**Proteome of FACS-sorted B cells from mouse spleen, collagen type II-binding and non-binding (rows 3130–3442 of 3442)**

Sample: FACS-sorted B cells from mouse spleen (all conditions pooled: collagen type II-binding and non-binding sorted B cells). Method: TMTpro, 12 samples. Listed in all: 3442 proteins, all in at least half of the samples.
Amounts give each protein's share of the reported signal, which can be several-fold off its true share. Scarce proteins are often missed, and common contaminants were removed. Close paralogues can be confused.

* Edc3  8.5 ppm
* Qrich1  8.5 ppm
* Acbd5  8.5 ppm
* Wdr75  8.5 ppm
* Exoc7  8.5 ppm
* Stxbp3  8.4 ppm
* P2rx4  8.4 ppm
* Pus7l  8.4 ppm
* Prdm2  8.4 ppm
* Kmt2d  8.3 ppm
* Rab43  8.3 ppm
* Scarb2  8.3 ppm
* Nedd8  8.3 ppm
* Taf15  8.3 ppm
* Rnf31  8.2 ppm
* Dok1  8.2 ppm
* Cul4a  8.2 ppm
* Bach2  8.1 ppm
* Q3U6N9 – UPF0488 protein C8orf33 homolog  8.1 ppm
* Uhrf2  8 ppm
* Cyp27a1  8 ppm
* Mzb1  8 ppm
* Borcs6  7.9 ppm
* Haus3  7.9 ppm
* Ciao2b  7.8 ppm
* Fbxw11  7.8 ppm
* Gng2  7.8 ppm
* Msantd2  7.8 ppm
* Znf574  7.7 ppm
* Dennd5b  7.7 ppm
* Dctn5  7.7 ppm
* Lrrk2  7.7 ppm
* Ifit1  7.6 ppm
* Atp2c1  7.6 ppm
* Dennd10  7.6 ppm
* Zbtb11  7.6 ppm
* Bri3bp  7.6 ppm
* Ppp2r5d  7.5 ppm
* Mrps11  7.5 ppm
* Rabgap1  7.5 ppm
* Rint1  7.5 ppm
* Gtf2h2  7.5 ppm
* Atp5me  7.4 ppm
* Wdr4  7.4 ppm
* Zdhhc5/Zdhhc8  7.4 ppm
* Nedd1  7.3 ppm
* Myo9b  7.3 ppm
* Pi4ka  7.3 ppm
* Wdfy2  7.3 ppm
* Asap1  7.3 ppm
* Trmt5  7.2 ppm
* Rab2b  7.2 ppm
* Parp2  7.2 ppm
* Rpp38  7.2 ppm
* Itch  7.1 ppm
* Chd1l  7.1 ppm
* Ccdc43  7.1 ppm
* Pus3  7.1 ppm
* Pi4k2a  7 ppm
* Eci2/Eci3  7 ppm
* Gtf2h4  7 ppm
* Fam118b  6.9 ppm
* Ctdspl2  6.9 ppm
* Vwa8  6.9 ppm
* Daxx  6.8 ppm
* Flad1  6.8 ppm
* Atp2b1/Atp2b4  6.8 ppm
* Tle3  6.8 ppm
* Ndufa11  6.7 ppm
* Paxip1  6.7 ppm
* Chm  6.7 ppm
* Trim56  6.7 ppm
* Gle1  6.7 ppm
* Fv4  6.7 ppm
* Cyfip1  6.7 ppm
* Casc3  6.6 ppm
* Ceacam1  6.6 ppm
* Faf1  6.6 ppm
* Hccs  6.5 ppm
* Ankhd1  6.5 ppm
* Rrp15  6.5 ppm
* Abhd16a  6.5 ppm
* Spryd4  6.4 ppm
* Csrp2  6.4 ppm
* Isyna1  6.3 ppm
* Ppcs  6.3 ppm
* Snip1  6.2 ppm
* Maf1  6.2 ppm
* Xpc  6.2 ppm
* Gigyf1  6.2 ppm
* Slc25a15  6.2 ppm
* Phf10  6.2 ppm
* Pptc7  6.1 ppm
* Acsf3  5.9 ppm
* Rsrc1  5.9 ppm
* Plin3  5.8 ppm
* Mtmr12  5.8 ppm
* Cyp4a14/Cyp4a12b/Cyp4a12a  5.8 ppm
* Osbpl9  5.8 ppm
* Atm  5.7 ppm
* Cyp2c50/Cyp2c37/Cyp2c54  5.7 ppm
* Ecsit  5.7 ppm
* Dennd1b  5.6 ppm
* Recql  5.5 ppm
* Tbc1d17  5.5 ppm
* Acad11  5.5 ppm
* Tubgcp2  5.5 ppm
* Bcar3  5.4 ppm
* Agpat1  5.4 ppm
* Skic3  5.3 ppm
* Cnot11  5.3 ppm
* Rbl2  5.3 ppm
* Dcxr  5.3 ppm
* Lrch1  5.3 ppm
* Mrps9  5.3 ppm
* Bmp2k  5.3 ppm
* Tut7  5.2 ppm
* Mtf2  5.2 ppm
* Mafk  5.2 ppm
* Cetn3  5.2 ppm
* Cxxc1  5.2 ppm
* Fxr2  5.1 ppm
* Mdp1  5.1 ppm
* Cyp2d10  5 ppm
* Ptcd3  5 ppm
* Gosr1  5 ppm
* Champ1  5 ppm
* Lemd3  5 ppm
* Ube2g1  4.9 ppm
* Pms2  4.7 ppm
* Elp4  4.7 ppm
* Arl2  4.7 ppm
* Gnpat  4.7 ppm
* Vps45  4.6 ppm
* Polr1b  4.5 ppm
* Mtch1  4.5 ppm
* Wars2  4.5 ppm
* Abcb8  4.5 ppm
* Ets1  4.4 ppm
* Ngly1  4.4 ppm
* Ero1b  4.4 ppm
* Rmi1  4.4 ppm
* Dcaf5  4.3 ppm
* Pakap  4.2 ppm
* Eif4g3  4.2 ppm
* Ltv1  4.2 ppm
* Cfl2  4.2 ppm
* Bop1  4.1 ppm
* Svil  4.1 ppm
* Cep43  4 ppm
* Clybl  4 ppm
* Znf280d  4 ppm
* Rimoc1  3.9 ppm
* Ncoa7  3.8 ppm
* Mblac2  3.8 ppm
* Elmo2  3.8 ppm
* Jagn1  3.7 ppm
* Ncoa2  3.7 ppm
* Nufip2  3.7 ppm
* Mgat1  3.6 ppm
* Tssc4  3.6 ppm
* Qtrt1  3.6 ppm
* Gbf1  3.6 ppm
* Gcc2  3.5 ppm
* Aldh7a1  3.5 ppm
* Dynlrb1  3.5 ppm
* Faah  3.5 ppm
* Ssh1  3.5 ppm
* Ca1  3.5 ppm
* Appl1  3.4 ppm
* Kpna2  3.4 ppm
* C2cd5  3.4 ppm
* Nsd1  3.3 ppm
* Cnot3  3.3 ppm
* Brwd1  3.3 ppm
* Kmt2b  3.3 ppm
* Hsd3b5/Hsd3b4  3.3 ppm
* Ubr5  3.3 ppm
* Cyp2c40  3.3 ppm
* Ints14  3.3 ppm
* Cars1  3.2 ppm
* Fryl  3.2 ppm
* Ark2n  3.2 ppm
* Ppfia2  3.2 ppm
* Otud6b  3.2 ppm
* Znf330  3.2 ppm
* Shmt1  3.2 ppm
* Pelp1  3.2 ppm
* Tom1  3.1 ppm
* Setx  3.1 ppm
* Skp2  3.1 ppm
* Nenf  3.1 ppm
* Hspa4l  3.1 ppm
* Ifi211/Ifi205a  3 ppm
* Baz2b  3 ppm
* Faim  3 ppm
* Plcb2  3 ppm
* Cep192  3 ppm
* Sccpdh  2.9 ppm
* Nab1  2.9 ppm
* Golph3  2.9 ppm
* Mark2  2.9 ppm
* Fra10ac1  2.9 ppm
* Inpp1  2.9 ppm
* Sh3bp1  2.8 ppm
* Ces1d  2.8 ppm
* Polr3b  2.8 ppm
* Actr10  2.8 ppm
* Sbno1  2.8 ppm
* Emc3  2.8 ppm
* Map4k4  2.8 ppm
* Zmym4  2.8 ppm
* Mfn1  2.8 ppm
* Nrbp1  2.7 ppm
* Cyp2e1  2.7 ppm
* Kmt2a  2.7 ppm
* Ezh1/Ezh2  2.7 ppm
* Slc7a6os  2.7 ppm
* Ano10  2.6 ppm
* Gopc  2.6 ppm
* Tnrc6b  2.6 ppm
* Vcpip1  2.6 ppm
* Grsf1  2.6 ppm
* Pelo  2.5 ppm
* Aars2  2.5 ppm
* Efr3a  2.5 ppm
* Hmgxb4  2.5 ppm
* Endod1  2.5 ppm
* Ubl3  2.4 ppm
* Vezf1  2.4 ppm
* Med12  2.4 ppm
* Usp34  2.4 ppm
* Uvssa  2.4 ppm
* Jmjd7  2.3 ppm
* Uprt  2.3 ppm
* Mycbp2  2.3 ppm
* Trip11  2.3 ppm
* Sptb  2.3 ppm
* Tubgcp3  2.3 ppm
* Irak4  2.3 ppm
* Kifc1  2.3 ppm
* Irf2bp2  2.3 ppm
* Mrps26  2.3 ppm
* Ncaph  2.3 ppm
* Med23  2.2 ppm
* Gon4l  2.2 ppm
* Gne  2.2 ppm
* Birc6  2.2 ppm
* Mtrf1l  2.2 ppm
* Pip5k1a  2.2 ppm
* Pnpla6  2.2 ppm
* Fam114a2  2.2 ppm
* Samsn1  2.2 ppm
* Asdurf  2.1 ppm
* Ppp2r2d  2.1 ppm
* Tgfbr2  2.1 ppm
* Nkrf  2.1 ppm
* Cdk9  2 ppm
* Tomm6  2 ppm
* Bzw2  1.9 ppm
* Ints8  1.9 ppm
* Cluh  1.9 ppm
* Zbtb33  1.9 ppm
* C1galt1  1.8 ppm
* Q8C5K5 – Uncharacterized protein CXorf38 homolog  1.8 ppm
* Otud4  1.8 ppm
* Siglec10  1.7 ppm
* Ess2  1.7 ppm
* Mier1  1.7 ppm
* Haus6  1.7 ppm
* Abcf2  1.6 ppm
* Klhdc4  1.6 ppm
* Rpl7l1  1.6 ppm
* Q9CRW3 – UPF0538 protein C2orf76 homolog  1.6 ppm
* Ahdc1  1.6 ppm
* Pkn2  1.5 ppm
* Atg4b  1.5 ppm
* Dpp9  1.5 ppm
* Cebpz  1.5 ppm
* Exoc3  1.5 ppm
* Fndc3a  1.5 ppm
* Relb  1.4 ppm
* Ntmt1  1.4 ppm
* Ercc2  1.3 ppm
* Kansl3  1.2 ppm
* Srpk1  1.2 ppm
* Exoc8  1.2 ppm
* Khnyn  1.2 ppm
* Rfc5  1.2 ppm
* Nsun6  1.2 ppm
* Dlg1  1.1 ppm
* Akap10  0.93 ppm
* Ap1s1  0.93 ppm
* Herpud1  0.92 ppm
* Cog4  0.91 ppm
* Nup188  0.88 ppm
* Trim65  0.82 ppm
* Tbrg1  0.81 ppm
* Spg21  0.75 ppm
* Ubap2  0.71 ppm
* P01626 – Ig kappa chain V-II region MOPC 167  0.7 ppm
* Paxx  0.7 ppm
* Lancl2  0.64 ppm
* Trp53rkb  0.59 ppm
* Nup160  0.51 ppm
* Nck1  0.5 ppm
* Ptpn18  0.48 ppm
* C4b  0.46 ppm
* Eif2b1  0.41 ppm
* Carm1  0.28 ppm
* Syngr2  0.21 ppm
* Rasal1  0.18 ppm
* Rapgef6  0.078 ppm